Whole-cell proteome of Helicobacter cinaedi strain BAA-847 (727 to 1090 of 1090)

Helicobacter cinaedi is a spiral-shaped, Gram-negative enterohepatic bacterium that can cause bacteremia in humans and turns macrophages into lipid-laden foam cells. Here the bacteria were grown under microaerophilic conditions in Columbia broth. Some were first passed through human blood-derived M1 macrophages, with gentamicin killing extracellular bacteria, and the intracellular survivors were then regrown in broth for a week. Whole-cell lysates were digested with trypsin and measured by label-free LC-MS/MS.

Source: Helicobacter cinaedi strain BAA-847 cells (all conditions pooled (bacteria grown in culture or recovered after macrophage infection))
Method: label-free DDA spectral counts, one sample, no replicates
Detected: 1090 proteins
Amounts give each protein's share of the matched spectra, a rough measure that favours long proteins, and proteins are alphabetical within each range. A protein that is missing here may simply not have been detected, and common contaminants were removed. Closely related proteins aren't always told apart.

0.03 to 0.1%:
argC, N-acetyl-gamma-glutamyl-phosphate reductase
bslI, Methyltransferase
capA, Bacterial capsule synthesis protein
coaBC, Coenzyme A biosynthesis bifunctional protein CoaBC
eryC, Erythromycin biosynthesis sensory transduction protein EryC1
fabD, Malonyl CoA-acyl carrier protein transacylase
fliA, Flagellar biosynthesis sigma factor
fliW, Flagellar assembly factor FliW
flmA, UDP-N-acetylglucosamine 4,6-dehydratase
ftsY, Signal recognition particle receptor FtsY
gatC, Aspartyl/glutamyl-tRNA(Asn/Gln) amidotransferase subunit C
gcp, tRNA N6-adenosine threonylcarbamoyltransferase
HCBAA847_0148, Lipoprotein
HCBAA847_0174, Motility accessory factor
HCBAA847_0182, Peroxide stress regulator
HCBAA847_0333, Ribonucleoside-diphosphate reductase subunit beta
HCBAA847_0354, Beta-lactamase
HCBAA847_0360, Phosphatidylserine decarboxylase
HCBAA847_0372, Response regulatory domain-containing protein
HCBAA847_0415, RNB-like protein
HCBAA847_0428, Soluble lytic murein transglycosylase
HCBAA847_0502, Phosphatidylglycerol lysyltransferase C-terminal domain-containing protein
HCBAA847_0504, Alpha/beta hydrolase fold protein
HCBAA847_0547, Molybdopterin biosynthesis protein
HCBAA847_0811, HAD hydrolase, family IA, variant 1
HCBAA847_0820, Methionyl-tRNA formyltransferase
HCBAA847_0844, NAD dependent epimerase/dehydratase family protein
HCBAA847_0907, Adenylylsulfate kinase
HCBAA847_1062, NifU-like protein
HCBAA847_1090, Uncharacterized protein
HCBAA847_1099, DUF2018 family protein
HCBAA847_1160, histidine kinase
HCBAA847_1242, 1-acyl-sn-glycerol-3-phosphate acyltransferase
HCBAA847_1243, Periplasmic protein
HCBAA847_1256, histidine kinase
HCBAA847_1292, HAD superfamily hydrolase
HCBAA847_1486, Periplasmic protein
HCBAA847_1491, Uncharacterized protein
HCBAA847_1590, Lipoprotein
HCBAA847_1767, Flagellar hook-length control protein-like C-terminal domain-containing protein
HCBAA847_1818, ATP/GTP-binding protein
HCBAA847_1935, Glycosyltransferase
HCBAA847_1973, Plasminogen binding protein
HCBAA847_2128, Uncharacterized protein
HCBAA847_2134, Magnesium transporter MgtE intracellular domain-containing protein
HCBAA847_2145, Poly E-rich protein
HCBAA847_2174, Fibronectin/fibrinogen-binding protein
HCBAA847_2197, Recombination endonuclease VII
HCBAA847_2214, Acetyltransferase
HCBAA847_2280, Type I restriction modification DNA specificity domain protein
HCCG_00334, Uncharacterized protein
HCCG_01103, Methyltransferase domain protein
HCCG_01273, DUF2147 domain-containing protein
HCCG_01375, Transglycosylase SLT domain protein
HCCG_01406, Methyltransferase
HCCG_01448, DNA primase small subunit
HCCG_01583, Conjugal transfer protein TraF
HCCG_01676, DUF455 domain-containing protein
HCCG_01682, Periplasmic protein
HCCG_01729, Peptidase, M48 family
HCCG_01770, Membrane transport protein MMPL domain-containing protein
HCCG_01821, N-acetylmuramoyl-L-alanine amidase
HCCG_01869, Glycosyltransferase subfamily 4-like N-terminal domain-containing protein
HCCG_02073, Virulence-associated protein D (VapD) conserved region
HCCG_02116, Methyltransferase domain protein
hemC, Porphobilinogen deaminase
hrcA, Heat-inducible transcription repressor
hypE, Hydrogenase expression/formation protein
ilvH, Acetolactate synthase small subunit
lpxD, UDP-3-O-acylglucosamine N-acyltransferase
modE, HTH lysR-type domain-containing protein
prfB, Peptide chain release factor 2
prmA, Ribosomal protein L11 methyltransferase
proC, Pyrroline-5-carboxylate reductase
pseC, UDP-4-amino-4,6-dideoxy-N-acetyl-beta-L-altrosamine transaminase
purS, Phosphoribosylformylglycinamidine synthase subunit PurS
pyrE, Orotate phosphoribosyltransferase
pyrF, Orotidine 5'-phosphate decarboxylase
rplU, Large ribosomal subunit protein bL21
rpoN, RNA polymerase factor sigma-54
rpsU, Small ribosomal subunit protein bS21
surE, 5'-nucleotidase SurE
thrB, Homoserine kinase
tyrA, prephenate dehydrogenase
xerD, Tyrosine recombinase XerH
yhbG, ABC-transporter ATP-binding protein

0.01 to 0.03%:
A0AAI8MKJ8, Short-chain dehydrogenase/reductase
accD, Acetyl-coenzyme A carboxylase carboxyl transferase subunit beta
acpS, Holo-[acyl-carrier-protein] synthase
argB, Acetylglutamate kinase
aroC, Chorismate synthase
aroK, Shikimate kinase
aroQ, 3-dehydroquinate dehydratase
bioA, Adenosylmethionine-8-amino-7-oxononanoate aminotransferase
bioB, Biotin synthase
bioD, ATP-dependent dethiobiotin synthetase BioD
bpt, Aspartate/glutamate leucyltransferase
cmoA, Carboxy-S-adenosyl-L-methionine synthase
coaD, Phosphopantetheine adenylyltransferase
coaE, Dephospho-CoA kinase
cpp29, Cpp29
dagA, Amino acid carrier protein
dcm, Cytosine-specific methyltransferase
dnaG, DNA primase
dut, Deoxyuridine 5'-triphosphate nucleotidohydrolase
dxr, 1-deoxy-D-xylulose 5-phosphate reductoisomerase
engB, Probable GTP-binding protein EngB
fabZ, 3-hydroxyacyl-[acyl-carrier-protein] dehydratase FabZ
fcl, GDP-L-fucose synthase
fdhC, Formate dehydrogenase gamma subunit
fecE, ABC transporter, ATP-binding protein
flgD, Basal-body rod modification protein FlgD
flgH, Flagellar L-ring protein
fliI, ATPase FliI/YscN family
fliM, Flagellar motor switch protein FliM
fliN, Flagellar motor switch protein FliN
fliS, Flagellar secretion chaperone FliS
fmt, methionyl-tRNA formyltransferase
folC, Bifunctional protein FolC
galE, UDP-glucose 4-epimerase
gap_1, Glyceraldehyde 3-phosphate dehydrogenase domain protein
gidB, Ribosomal RNA small subunit methyltransferase G
glnQ, Probable ABC transporter ATP-binding protein PEB1C
glnQ_1, Probable ABC transporter ATP-binding protein PEB1C
glyQ, Glycine--tRNA ligase alpha subunit
gmhA, Phosphoheptose isomerase
HCBAA847_0037, Addiction module toxin
HCBAA847_0038, Uncharacterized protein
HCBAA847_0063, DNA binding protein
HCBAA847_0088, Integral membrane protein
HCBAA847_0129, Uncharacterized protein
HCBAA847_0179, KH domain-containing protein
HCBAA847_0183, Beta-lactamase domain-containing protein
HCBAA847_0190, Periplasmic protein
HCBAA847_0282, DnaA initiator-associating factor for replication initiation HobA
HCBAA847_0311, Amine oxidase
HCBAA847_0320, Capsular polysaccharide biosynthsis protein
HCBAA847_0324, Glycosyltransferase, group 2 family protein
HCBAA847_0337, Permease, YjgP/YjgQ family
HCBAA847_0342, Phosphoribosyltransferase domain-containing protein
HCBAA847_0347, Cation antiporter
HCBAA847_0383, Capsular biosynthesis protein
HCBAA847_0419, Damage-control phosphatase ARMT1-like metal-binding domain-containing protein
HCBAA847_0424, MORN repeat protein
HCBAA847_0433, Metal-sensitive transcriptional repressor
HCBAA847_0464, Phosphate ABC transporter
HCBAA847_0470, histidine kinase
HCBAA847_0473, Type II restriction endonuclease
HCBAA847_0477, Carbon-nitrogen hydrolase
HCBAA847_0489, Thiamine monophosphate synthase/TENI
HCBAA847_0494, Polysaccharide deacetylase
HCBAA847_0537, Siderophore-mediated iron transporter
HCBAA847_0543, Uncharacterized protein
HCBAA847_0559, ClbS/DfsB family four-helix bundle protein
HCBAA847_0571, Lipooligosaccharide 5G8 epitope biosynthesis-protein
HCBAA847_0573, Uncharacterized protein
HCBAA847_0576, ABC3 transporter permease C-terminal domain-containing protein
HCBAA847_0621, Formate dehydrogenase-specific chaperone
HCBAA847_0637, Laccase domain-containing protein
HCBAA847_0640, Polysaccharide deacetylase
HCBAA847_0674, NADH dehydrogenase subunit E
HCBAA847_0684, histidine kinase
HCBAA847_0685, L-serine dehydratase
HCBAA847_0693, 2-hydroxy-6-oxohepta-2,4-dienoate hydrolase
HCBAA847_0694, acylphosphatase
HCBAA847_0741, Methyltransferase
HCBAA847_0742, Uncharacterized protein
HCBAA847_0757, Cytidylyltransferase
HCBAA847_0770, Uncharacterized protein
HCBAA847_0797, Protein hydE
HCBAA847_0809, LmbE family protein
HCBAA847_0814, Dehydratase
HCBAA847_0818, Truncated methyltransferase type 11
HCBAA847_0840, Acetyl transferase
HCBAA847_0853, Arginine ABC transporter, permease protein ArtQ
HCBAA847_0867, Oligopeptide ABC transporter
HCBAA847_0884, Uncharacterized protein
HCBAA847_0916, Thiamine pyrophosphate enzyme TPP-binding domain-containing protein
HCBAA847_0926, Outer membrane protein
HCBAA847_0927, peptide-methionine (R)-S-oxide reductase
HCBAA847_0952, Transcriptional regulator
HCBAA847_0958, Patatin family phospholipase
HCBAA847_0966, Periplasmic protein
HCBAA847_0975, ArsC family arsenate reductase
HCBAA847_0977, Amidohydrolase family protein
HCBAA847_0993, Flavin reductase like domain-containing protein
HCBAA847_1006, Lipoprotein
HCBAA847_1008, Efflux transporter, RND family, MFP subunit
HCBAA847_1029, Plasmid stabilization system
HCBAA847_1033, Agmatine deiminase
HCBAA847_1044, Radical SAM domain protein
HCBAA847_1059, Pyridoxamine 5'-phosphate oxidase putative domain-containing protein
HCBAA847_1064, TRAP transporter, DctQ-like membrane protein
HCBAA847_1107, DUF306 domain-containing protein
HCBAA847_1117, Uncharacterized protein
HCBAA847_1126, Nucleotide sugar dehydrogenase
HCBAA847_1139, Outer membrane protein
HCBAA847_1156, Lipoprotein
HCBAA847_1207, Methyl-accepting chemotaxis protein
HCBAA847_1211, Outer membrane protein
HCBAA847_1224, Methyltransferase domain-containing protein
HCBAA847_1250, Major facilitator superfamily transporter
HCBAA847_1253, Tetratricopeptide repeat protein
HCBAA847_1261, Beta-lactamase
HCBAA847_1276, Periplasmic nitrate reductase component NapL
HCBAA847_1278, Permuted papain-like amidase YaeF/Yiix C92 family enzyme
HCBAA847_1294, Integral membrane bound transporter domain-containing protein
HCBAA847_1316, ExbB/TolQ family biopolymer transport protein
HCBAA847_1335, Calcineurin-like phosphoesterase domain-containing protein
HCBAA847_1336, TPR repeat-containing protein
HCBAA847_1343, Uncharacterized protein
HCBAA847_1352, ABC transporter ATP-binding protein
HCBAA847_1356, DUF2393 domain-containing protein
HCBAA847_1442, Uncharacterized protein
HCBAA847_1478, Uncharacterized protein
HCBAA847_1511, Uncharacterized protein
HCBAA847_1542, Uncharacterized protein
HCBAA847_1699, DHHA1 domain protein
HCBAA847_1720, Outer membrane protein
HCBAA847_1755, Uncharacterized protein
HCBAA847_1758, DUF3240 domain-containing protein
HCBAA847_1789, Pirin family protein
HCBAA847_1797, Hydrogenase (NiFe) small subunit (HydA)
HCBAA847_1804, Flagellar biosynthetic protein FliO
HCBAA847_1808, FeoA domain protein
HCBAA847_1819, DUF305 domain-containing protein
HCBAA847_1843, Metal-dependent amidase/aminoacylase/carboxypeptidase
HCBAA847_1874, Uncharacterized protein
HCBAA847_1893, Two-domain glycosyltransferase
HCBAA847_1896, Arylsulfatase
HCBAA847_1897, Sulfatase domain-containing protein
HCBAA847_1906, RNA pseudouridylate synthase
HCBAA847_1928, Addiction module toxin
HCBAA847_1944, Methylenetetrahydrofolate reductase
HCBAA847_1974, Nudix-type nucleoside diphosphatase, YffH/AdpP family
HCBAA847_2017, CobQ/CobB/MinD/ParA nucleotide binding domain protein
HCBAA847_2030, DUF1640 domain-containing protein
HCBAA847_2062, DUF4136 domain-containing protein
HCBAA847_2076, DNA (cytosine-5-)-methyltransferase
HCBAA847_2077, Uncharacterized protein
HCBAA847_2078, Class II Aldolase and Adducin domain protein
HCBAA847_2081, Calcineurin-like phosphoesterase domain-containing protein
HCBAA847_2129, DUF374 domain-containing protein
HCBAA847_2137, ATP phosphoribosyltransferase
HCBAA847_2160, Pseudouridine synthase
HCBAA847_2161, Beta-lactamase
HCBAA847_2171, SAM-dependent methyltransferase
HCBAA847_2178, Uncharacterized protein
HCBAA847_2181, DnaJ domain protein
HCBAA847_2182, Isochorismatase family protein
HCBAA847_2201, Flavodoxin-like fold domain-containing protein
HCBAA847_2203, ABC transporter permease protein
HCBAA847_2210, 3-deoxy-D-manno-octulosonate 8-phosphate phosphatase, YrbI family
HCBAA847_2231, Inner membrane protein
HCBAA847_2244, Calcineurin-like phosphoesterase domain-containing protein
HCBAA847_2249, SH3 domain protein
HCBAA847_2269, Divergent polysaccharide deacetylase family protein
HCBAA847_2277, Cation diffusion facilitator family transporter
HCBAA847_2283, Uncharacterized protein
HCBAA847_2324, Glycosyltransferase
HCBAA847_2332, Purine nucleoside phosphorylase
HCBAA847_2337, DUF2443 domain-containing protein
HCBAA847_2357, ABC transporter substrate binding protein
HCBAA847_2358, Uncharacterized protein
HCCG_00214, Uncharacterized protein
HCCG_00338, Methyltransferase domain-containing protein
HCCG_00517, Prepilin-type cleavage/methylation N-terminal domain protein
HCCG_00843, Outer membrane protein
HCCG_01045, DNA 3'-5' helicase
HCCG_01061, Inner membrane protein
HCCG_01144, Methyltransferase domain protein
HCCG_01179, Hemerythrin HHE cation binding domain protein
HCCG_01288, Outer membrane protein
HCCG_01333, Lipoprotein LPP20-like domain-containing protein
HCCG_01405, Alpha-1,3-fucosyl transferase
HCCG_01574, PP-loop family protein
HCCG_01606, Copper resistance protein CopD
HCCG_01843, Organic solvent tolerance protein
HCCG_01907, Uncharacterized protein
HCCG_02003, Flagellar protein FliS
HCCG_02056, Virulence-associated protein D (VapD) conserved region
HCCG_02099, Peptidase, M23 family
HCCG_02207, Uncharacterized protein
HCCG_02248, Nucleobase:cation symporter
HCCG_02310, Thioredoxin reductase
hemK, peptide chain release factor N(5)-glutamine methyltransferase
hisF, Imidazole glycerol phosphate synthase subunit HisF
hisH, Imidazole glycerol phosphate synthase subunit HisH
hisIE, Histidine biosynthesis bifunctional protein HisIE
holB, DNA polymerase III subunit delta
hopA, Type III effector
hslV, ATP-dependent protease subunit HslV
hspR, Heat shock transcriptional regulator
htpX, Heat shock protein
hyaC, Ni/Fe hydrogenase cytochrome b subunit
hyaD/hupD, Hydrogenase expression/formation protein
hypA, Hydrogenase maturation factor HypA
hypF, Carbamoyltransferase
infA, Translation initiation factor IF-1
iroE, Esterase
ispA, Geranyltranstransferase
ispE, 4-(cytidine 5'-diphospho)-2-C-methyl-D-erythritol kinase
kefB, Glutathione-regulated potassium-efflux system protein
leuD, 3-isopropylmalate dehydratase small subunit
lldP, L-lactate permease
lolA, Outer-membrane lipoprotein carrier protein
lpxB, Lipid-A-disaccharide synthase
miaA, tRNA dimethylallyltransferase
mltG, Endolytic murein transglycosylase
moaA, GTP 3',8-cyclase
motB, Flagellar motor protein
murB, UDP-N-acetylenolpyruvoylglucosamine reductase
murI, Glutamate racemase
mutS2, Endonuclease MutS2
nadE, NH(3)-dependent NAD(+) synthetase
nadK, NAD kinase
napG, Ferredoxin-type protein NapG
neuA, Pseudaminic acid cytidylyltransferase
nikCD, Nickel ABC transporter permease protein
nuoB, NADH-quinone oxidoreductase subunit B
nuoH, NADH-quinone oxidoreductase subunit H
nuoI, NADH-quinone oxidoreductase subunit I
nuoM, NADH dehydrogenase subunit M
nusB, Transcription antitermination protein NusB
panC, Pantothenate synthetase
pcm, Protein-L-isoaspartate O-methyltransferase
phoU, PhoU family protein
priA, Replication restart protein PriA
proB, Glutamate 5-kinase
prpB, 2-methylisocitrate lyase
pseI, Pseudaminic acid synthase
pth, Peptidyl-tRNA hydrolase
purN, Phosphoribosylglycinamide formyltransferase
pyrB, Aspartate carbamoyltransferase
queA, S-adenosylmethionine:tRNA ribosyltransferase-isomerase
queH, Epoxyqueuosine reductase QueH
radA, DNA repair protein RadA
recR, Recombination protein RecR
ribC, Riboflavin synthase
ribD, Riboflavin biosynthesis protein
rimO, Ribosomal protein uS12 methylthiotransferase RimO
rimP, Ribosome maturation factor RimP
rpe, Ribulose-phosphate 3-epimerase
rplT, Large ribosomal subunit protein bL20
rpsP, Small ribosomal subunit protein bS16
rseP, Zinc metalloprotease
rsfS, Ribosomal silencing factor RsfS
ruvA, Holliday junction branch migration complex subunit RuvA
ruvB, Holliday junction branch migration complex subunit RuvB
sdaC, Serine transporter
selD, Selenide, water dikinase
suhB, Inositol monophosphatase family protein
tatB, Sec-independent protein translocase protein TatB homolog
tgt, Queuine tRNA-ribosyltransferase
tmk, Thymidylate kinase
trmB, tRNA (guanine-N(7)-)-methyltransferase
trmD, tRNA (guanine-N(1)-)-methyltransferase
trmE, tRNA modification GTPase MnmE
ubiD, 3-octaprenyl-4-hydroxybenzoate carboxy-lyase
yajC, Sec translocon accessory complex subunit YajC
ybaB, Nucleoid-associated protein HCBAA847_0551
ybbA, ABC transporter ATP-binding protein
ycbL, Metallo-beta-lactamase family protein
yebC, Probable transcriptional regulatory protein HCBAA847_1259